## TOP1, DNA topoisomerase I, Canis lupus [F1PUE0]

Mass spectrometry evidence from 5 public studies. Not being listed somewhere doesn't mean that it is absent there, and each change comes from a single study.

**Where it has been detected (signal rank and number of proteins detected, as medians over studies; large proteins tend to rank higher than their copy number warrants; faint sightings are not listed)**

• SI-6 cells (Canis lupus familiaris with Influenza A virus) — #600 of 1300 (1 study)
• endothelial colony-forming cells — #1400 of 7200 (1 study)
• MDCK cells (Canis lupus familiaris with Influenza A virus) — #700 of 1300 (1 study)

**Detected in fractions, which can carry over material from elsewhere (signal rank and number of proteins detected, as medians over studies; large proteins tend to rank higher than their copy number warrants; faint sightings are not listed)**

• MDCK cells, extracellular vesicles — #180 of 780 (1 study)
• dog uterine stromal cells, extracellular vesicles — #380 of 2200 (1 study)
• jejunum, mucus — #840 of 3500 (1 study)
• ileum, mucus — #810 of 3100 (1 study)
• duodenum, mucus — #870 of 3300 (1 study)
• distal colon, mucus — #980 of 3600 (1 study)